## Core histone macro-H2A (macroh2a1) in Danio rerio [Q1RLR9]

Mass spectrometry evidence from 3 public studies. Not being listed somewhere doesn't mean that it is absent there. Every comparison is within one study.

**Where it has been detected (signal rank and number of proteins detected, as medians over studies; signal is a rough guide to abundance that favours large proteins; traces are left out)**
PAC2 cells	rank 1600 of 6400 (1 study)
liver	rank 1600 of 5200 (1 study)
sperm	rank 2000 of 4700 (1 study)

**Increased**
day 28 (late stationary phase) vs day 4 (early exponential phase), in zebrafish PAC2 embryonic cell line cultured cells: 2-fold (n=3)
day 18 (early stationary phase) vs day 7 (mid-exponential phase), in zebrafish PAC2 embryonic cell line cultured cells: 1.6-fold (n=3)